**PG 18:2_20:5**

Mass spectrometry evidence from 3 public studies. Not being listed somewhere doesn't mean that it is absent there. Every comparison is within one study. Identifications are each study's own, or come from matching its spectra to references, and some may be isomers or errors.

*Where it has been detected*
adrenal gland (Mus musculus)  1 study
small intestine (Mus musculus)  1 study

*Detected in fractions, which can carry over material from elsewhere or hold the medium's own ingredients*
heart, mitochondria (Mus musculus)  1 study
skeletal muscle, mitochondria (Mus musculus)  1 study